## Proteome of surgically excised stenotic human aortic valves (rows 1–273 of 3825)

Aortic valve leaflets were collected from women and men with severe aortic valve stenosis during surgical valve replacement, rinsed to remove residual blood, homogenised and analysed by label-free data-independent LC-MS/MS. In aortic stenosis the leaflets thicken, stiffen and calcify through fibrosis, lipid and lipoprotein deposition, inflammatory cell infiltration and osteogenic changes in valve interstitial cells.

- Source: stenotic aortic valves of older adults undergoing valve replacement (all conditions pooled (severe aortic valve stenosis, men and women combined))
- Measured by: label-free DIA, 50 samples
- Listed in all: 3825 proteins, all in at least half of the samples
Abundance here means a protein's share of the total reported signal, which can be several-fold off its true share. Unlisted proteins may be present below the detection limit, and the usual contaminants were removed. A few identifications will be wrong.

Albumin (ALB): 16%; Hemoglobin subunit beta (HBB): 3.9%; Immunoglobulin kappa constant (IGKC): 3.4%; Apolipoprotein A-I (APOA1): 2.2%; Vimentin (VIM): 2.2%; Alpha-1-antitrypsin (SERPINA1): 2.1%; POTE ankyrin domain family member E (POTEE/POTEF/ACTC1/…): 2%; Prolargin (PRELP): 2%; Actin, alpha cardiac muscle 1 (ACTC1/ACTA2/ACTA1/…): 1.5%; Biglycan (BGN): 1.4%; Hemoglobin subunit alpha (HBA1): 1.4%.
Serotransferrin (TF): 1.4%; Vitronectin (VTN): 1.3%; Clusterin (CLU): 1.3%; Complement component C9 (C9): 1.2%; Actin, cytoplasmic 1 (ACTB/ACTG1): 1.1%; Collagen alpha-2(VI) chain (COL6A2): 1%; Hemopexin (HPX): 0.96%; Collagen alpha-3(VI) chain (COL6A3): 0.95%; Complement C1q subcomponent subunit C (C1QC): 0.85%; Versican core protein (VCAN): 0.82%; Immunoglobulin heavy constant gamma 3 (IGHG3): 0.82%.
Immunoglobulin alpha-2 heavy chain (IGHA2/IGHA1): 0.81%; Complement C3 (C3): 0.8%; Glyceraldehyde-3-phosphate dehydrogenase (GAPDH): 0.72%; Immunoglobulin lambda constant 6 (IGLC6/IGLC7/IGLL5/…): 0.71%; Collagen alpha-1(VI) chain (COL6A1): 0.67%; Fibrinogen beta chain (FGB): 0.67%; Decorin (DCN): 0.62%; Haptoglobin (HP): 0.6%; Apolipoprotein C-I (APOC1): 0.59%; Fibrinogen gamma chain (FGG): 0.57%; Fibrinogen alpha chain (FGA): 0.49%.
Alpha-1-antichymotrypsin (SERPINA3): 0.45%; Serum amyloid P-component (APCS): 0.43%; Complement factor B (CFB): 0.41%; Beta-2-glycoprotein 1 (APOH): 0.41%; Alpha-2-macroglobulin (A2M): 0.41%; Apolipoprotein E (APOE): 0.39%; Alpha-2-HS-glycoprotein (AHSG): 0.37%; Complement factor H (CFH): 0.36%; Periostin (POSTN): 0.34%; Apolipoprotein C-III (APOC3): 0.31%; Protein S100-A10 (S100A10): 0.31%.
Fibrillin-1 (FBN1): 0.31%; Complement C1q subcomponent subunit A (C1QA): 0.3%; Immunoglobulin heavy constant alpha 1 (IGHA1): 0.29%; Lumican (LUM): 0.29%; Hemoglobin subunit delta (HBD): 0.28%; Fibulin-1 (FBLN1): 0.28%; Plasma protease C1 inhibitor (SERPING1): 0.28%; Inter-alpha-trypsin inhibitor heavy chain H2 (ITIH2): 0.27%; Complement C4-A (C4A/C4B): 0.26%; Inter-alpha-trypsin inhibitor heavy chain H4 (ITIH4): 0.26%; Immunoglobulin kappa variable 3-11 (IGKV3-11/IGKV3D-11): 0.25%.
Alpha-1-acid glycoprotein 1 (ORM1): 0.25%; Fibronectin (FN1): 0.25%; Peptidyl-prolyl cis-trans isomerase A (PPIA): 0.24%; Heat shock protein beta-1 (HSPB1): 0.24%; Complement C1q subcomponent subunit B (C1QB): 0.24%; Pyruvate kinase PKM (PKM): 0.24%; Tubulin alpha-3D chain (TUBA3D/TUBA4A/TUBA1A/…): 0.24%; Annexin A2 (ANXA2/ANXA2P2): 0.23%; Inter-alpha-trypsin inhibitor heavy chain H1 (ITIH1): 0.23%; Kininogen-1 (KNG1): 0.22%; Protein AMBP (AMBP): 0.22%.
Apolipoprotein B-100 (APOB): 0.22%; Protein S100-A11 (S100A11): 0.21%; L-lactate dehydrogenase A chain (LDHA): 0.19%; Tubulin alpha-3E chain (TUBA3E/TUBA3D/TUBA8/…): 0.19%; Pigment epithelium-derived factor (SERPINF1): 0.19%; Apolipoprotein A-IV (APOA4): 0.18%; Protein S100-A4 (S100A4): 0.18%; Plasminogen (PLG): 0.18%; Immunoglobulin lambda-like polypeptide 5 (IGLL5): 0.17%; Galectin-1 (LGALS1): 0.17%; Tetranectin (CLEC3B): 0.17%.
Vitamin D-binding protein (GC): 0.17%; Matrix Gla protein (MGP): 0.17%; Ceruloplasmin (CP): 0.16%; Prosaposin (PSAP): 0.16%; Metalloproteinase inhibitor 3 (TIMP3): 0.16%; Transthyretin (TTR): 0.16%; Transgelin-2 (TAGLN2): 0.16%; Profilin-1 (PFN1): 0.16%; Gelsolin (GSN): 0.16%; Macrophage migration inhibitory factor (MIF): 0.16%; Cartilage oligomeric matrix protein (COMP): 0.16%.
Transgelin (TAGLN): 0.15%; Prothrombin (F2): 0.15%; 14-3-3 protein zeta/delta (YWHAZ): 0.15%; Collagen alpha-1(I) chain (COL1A1): 0.15%; Complement C5 (C5): 0.15%; Peroxiredoxin-1 (PRDX1): 0.15%; Serum amyloid A-4 protein (SAA4): 0.15%; Immunoglobulin heavy constant gamma 2 (IGHG2): 0.15%; Dihydropyrimidinase-related protein 3 (DPYSL3): 0.14%; Alpha-enolase (ENO1): 0.14%; Tubulin alpha-4A chain (TUBA4A/TUBA1A/TUBAL3/…): 0.14%.
Immunoglobulin lambda constant 3 (IGLC3): 0.14%; CD9 antigen (CD9): 0.14%; Immunoglobulin kappa variable 4-1 (IGKV4-1): 0.13%; Histone H4 (H4C1): 0.13%; Apolipoprotein C-II (APOC2): 0.13%; Antithrombin-III (SERPINC1): 0.13%; Annexin A5 (ANXA5): 0.13%; Apolipoprotein A-II (APOA2): 0.13%; Ubiquitin-ribosomal protein eS31 fusion protein (RPS27A/UBB/UBA52/…): 0.13%; Prelamin-A/C (LMNA): 0.13%; Four and a half LIM domains protein 1 (FHL1): 0.13%.
C4b-binding protein alpha chain (C4BPA): 0.12%; Immunoglobulin heavy constant mu (IGHM): 0.12%; Cathepsin D (CTSD): 0.12%; Annexin A1 (ANXA1): 0.12%; EGF-containing fibulin-like extracellular matrix protein 1 (EFEMP1): 0.12%; Fibromodulin (FMOD): 0.12%; Collagen alpha-2(I) chain (COL1A2): 0.12%; Immunoglobulin heavy constant gamma 4 (IGHG4): 0.12%; Immunoglobulin heavy variable 3-53 (IGHV3-53/IGHV3-74/IGHV3-30-3/…): 0.11%; Glutathione S-transferase P (GSTP1): 0.11%; Tubulin beta chain (TUBB): 0.11%.
Lysozyme C (LYZ): 0.11%; ATP synthase F(1) complex subunit alpha, mitochondrial (ATP5F1A): 0.11%; Apolipoprotein D (APOD): 0.11%; Complement component C8 alpha chain (C8A): 0.11%; Dihydropyrimidinase-related protein 2 (DPYSL2): 0.11%; Elongation factor 1-alpha 1 (EEF1A1/EEF1A1P5): 0.11%; Neuroblast differentiation-associated protein AHNAK (AHNAK): 0.1%; Alpha-1-acid glycoprotein 2 (ORM2): 0.1%; Lactadherin (MFGE8): 0.1%; Procollagen C-endopeptidase enhancer 1 (PCOLCE): 0.1%; Fructose-bisphosphate aldolase A (ALDOA): 0.1%.
Triosephosphate isomerase (TPI1): 0.1%; Glia-derived nexin (SERPINE2): 0.1%; Glutathione peroxidase 3 (GPX3): 0.1%; Alpha-1B-glycoprotein (A1BG): 0.098%; Histidine-rich glycoprotein (HRG): 0.096%; Phosphoglycerate kinase 1 (PGK1): 0.091%; Latent-transforming growth factor beta-binding protein 2 (LTBP2): 0.091%; Myosin light polypeptide 6 (MYL6): 0.089%; Heat shock cognate 71 kDa protein (HSPA8): 0.089%; Filamin-A (FLNA): 0.088%; Coagulation factor XIII A chain (F13A1): 0.084%.
Protein disulfide-isomerase A3 (PDIA3): 0.084%; Apolipoprotein(a) (LPA): 0.083%; Tenascin-X (TNXB): 0.083%; Hyaluronan and proteoglycan link protein 1 (HAPLN1): 0.082%; Complement component C8 beta chain (C8B): 0.081%; Tenascin (TNC): 0.081%; Tropomyosin alpha-1 chain (TPM1): 0.081%; Phospholipase A2, membrane associated (PLA2G2A): 0.08%; Annexin A6 (ANXA6): 0.08%; Superoxide dismutase [Cu-Zn] (SOD1): 0.079%; Lipopolysaccharide-binding protein (LBP): 0.078%.
Complement factor H-related protein 1 (CFHR1): 0.078%; Target of Nesh-SH3 (ABI3BP): 0.078%; Transforming growth factor-beta-induced protein ig-h3 (TGFBI): 0.078%; Heterogeneous nuclear ribonucleoproteins A2/B1 (HNRNPA2B1): 0.077%; ATP synthase F(1) complex subunit beta, mitochondrial (ATP5F1B): 0.077%; Fibulin-5 (FBLN5): 0.077%; Thioredoxin (TXN): 0.077%; Peroxiredoxin-2 (PRDX2): 0.076%; Asporin (ASPN): 0.075%; Phosphatidylethanolamine-binding protein 1 (PEBP1): 0.075%; Immunoglobulin J chain (JCHAIN): 0.074%.
Mimecan (OGN): 0.073%; Angiotensinogen (AGT): 0.073%; Collagen alpha-1(XIV) chain (COL14A1): 0.073%; N-acetylmuramoyl-L-alanine amidase (PGLYRP2): 0.073%; Immunoglobulin heavy variable 3-7 (IGHV3-7): 0.073%; SH3 domain-binding glutamic acid-rich-like protein 3 (SH3BGRL3): 0.072%; Adenylyl cyclase-associated protein 1 (CAP1): 0.071%; Alpha-2-antiplasmin (SERPINF2): 0.071%; Alpha-actinin-1 (ACTN1): 0.071%; Tropomyosin alpha-4 chain (TPM4): 0.07%; Malate dehydrogenase, cytoplasmic (MDH1): 0.068%.
Vinculin (VCL): 0.068%; Synaptic vesicle membrane protein VAT-1 homolog (VAT1): 0.067%; Heparin cofactor 2 (SERPIND1): 0.066%; Angiogenin (ANG): 0.065%; Parkinson disease protein 7 (PARK7): 0.064%; Peroxiredoxin-6 (PRDX6): 0.064%; Complement C4-B (C4B): 0.062%; Protein S100-A6 (S100A6): 0.062%; Tripeptidyl-peptidase 1 (TPP1): 0.061%; Peroxiredoxin-5, mitochondrial (PRDX5): 0.061%; Rab GDP dissociation inhibitor beta (GDI2): 0.061%.
Kallistatin (SERPINA4): 0.061%; Cysteine-rich protein 2 (CRIP2): 0.06%; Coagulation factor IX (F9): 0.059%; Destrin (DSTN): 0.059%; Proteoglycan 4 (PRG4): 0.059%; CD44 antigen (CD44): 0.058%; 14-3-3 protein epsilon (YWHAE): 0.058%; Ras-related protein Rab-35 (RAB35): 0.058%; Carboxypeptidase B2 (CPB2): 0.057%; Insulin-like growth factor-binding protein 7 (IGFBP7): 0.057%; Complement component C7 (C7): 0.057%.
Complement factor D (CFD): 0.057%; Ribonuclease inhibitor (RNH1): 0.056%; Adipogenesis regulatory factor (ADIRF): 0.055%; Endoplasmin (HSP90B1): 0.054%; Thrombospondin-1 (THBS1): 0.054%; Ras-related protein Rab-15 (RAB15): 0.054%; Cystatin-B (CSTB): 0.054%; Complement C1r subcomponent (C1R): 0.053%; Glial fibrillary acidic protein (GFAP): 0.053%; Glucose-6-phosphate isomerase (GPI): 0.053%; Immunoglobulin kappa variable 3D-20 (IGKV3D-20): 0.052%.
Immunoglobulin lambda variable 3-19 (IGLV3-19): 0.052%; Complement component C8 gamma chain (C8G): 0.052%; Glutathione S-transferase omega-1 (GSTO1): 0.051%; CD81 antigen (CD81): 0.051%; Cathepsin B (CTSB): 0.05%; Rho GDP-dissociation inhibitor 1 (ARHGDIA): 0.05%; Calmodulin-3 (CALM3/CALM2/CALM1): 0.05%; Flavin reductase (NADPH) (BLVRB): 0.05%; Serum paraoxonase/arylesterase 1 (PON1): 0.049%; Microfibril-associated glycoprotein 4 (MFAP4): 0.048%; Retinol-binding protein 4 (RBP4): 0.048%.
Peptidyl-prolyl cis-trans isomerase FKBP1A (FKBP1A): 0.048%; Tubulin alpha-8 chain (TUBA8/TUBA4A/TUBA4B/…): 0.048%; Adenylate kinase isoenzyme 1 (AK1): 0.048%; WD repeat-containing protein 1 (WDR1): 0.048%; Actin, gamma-enteric smooth muscle (ACTG2): 0.047%; 14-3-3 protein beta/alpha (YWHAB): 0.047%; Immunoglobulin lambda variable 1-47 (IGLV1-47): 0.047%; Integrin beta-1 (ITGB1): 0.047%; Complement component C6 (C6): 0.047%; Neutrophil defensin 3 (DEFA3/DEFA1): 0.046%; Cysteine-rich protein 1 (CRIP1): 0.046%.
Carbonic anhydrase 1 (CA1): 0.046%; Moesin (MSN): 0.046%; Histone H2B type 1-N (H2BC15/H2BC3): 0.046%; Immunoglobulin gamma-1 heavy chain (P0DOX5): 0.046%; Dermatopontin (DPT): 0.045%; CD59 glycoprotein (CD59): 0.044%; Cystatin-C (CST3): 0.044%; Lysosome-associated membrane glycoprotein 1 (LAMP1): 0.044%; Endoplasmic reticulum chaperone BiP (HSPA5): 0.043%; Neutral alpha-glucosidase AB (GANAB): 0.043%; Microtubule-associated protein 4 (MAP4): 0.043%.
Immunoglobulin heavy variable 3-30-5 (IGHV3-30-5/IGHV3-23/IGHV3-30): 0.043%; Plasma kallikrein (KLKB1): 0.042%; Leucine-rich alpha-2-glycoprotein (LRG1): 0.042%; Collagen alpha-1(XV) chain (COL15A1): 0.042%; Histone H2B type 2-F (H2BC18/H2BC14/H2BC15/…): 0.041%; Heat shock 70 kDa protein 1A (HSPA1A/HSPA1B): 0.041%; Guanine nucleotide-binding protein G(I)/G(S)/G(T) subunit beta-1 (GNB1): 0.041%; Putative hydrolase DDAH2 (DDAH2): 0.041%; Complement factor H-related protein 5 (CFHR5): 0.041%; Collagen alpha-1(XVIII) chain (COL18A1): 0.041%; PDZ and LIM domain protein 1 (PDLIM1): 0.04%.
10 kDa heat shock protein, mitochondrial (HSPE1): 0.04%; Cofilin-1 (CFL1): 0.04%; Cysteine and glycine-rich protein 1 (CSRP1): 0.04%; Malate dehydrogenase, mitochondrial (MDH2): 0.04%; Inter-alpha-trypsin inhibitor heavy chain H3 (ITIH3): 0.04%; Caldesmon (CALD1): 0.04%; Plastin-3 (PLS3): 0.04%; Guanine nucleotide-binding protein G(i) subunit alpha-2 (GNAI2): 0.04%; Protein disulfide-isomerase (P4HB): 0.039%; Aldo-keto reductase family 1 member B1 (AKR1B1): 0.039%; Methanethiol oxidase (SELENBP1): 0.039%.
Collagen alpha-6(VI) chain (COL6A6): 0.039%; Adipocyte enhancer-binding protein 1 (AEBP1): 0.038%; GTP-binding nuclear protein Ran (RAN): 0.038%; Insulin-like growth factor-binding protein complex acid labile subunit (IGFALS): 0.038%; Acyl-CoA-binding protein (DBI): 0.038%; Latent-transforming growth factor beta-binding protein 1 (LTBP1): 0.038%; Complement C2 (C2): 0.038%; Sodium/potassium-transporting ATPase subunit alpha-3 (ATP1A3/ATP1A4/ATP1A2/…): 0.038%; Fibrillin-2 (FBN2): 0.038%.

Blood-derived proteins rank highest, with albumin, haemoglobin, immunoglobulins, apolipoproteins, complement components and fibrinogen reflecting blood and plasma that infiltrate diseased leaflets and remain after washing. The valve's own extracellular matrix is also prominent, including the small leucine-rich proteoglycans prolargin, biglycan, decorin and lumican, the large proteoglycan versican, collagen VI chains, fibrillin-1 and periostin. Abundant apolipoproteins such as A-I, C-I and E fit the known build-up of lipoproteins in stenotic valves. Values are shares of the total signal, not absolute amounts, and the large blood-protein share means the samples are not pure valve tissue.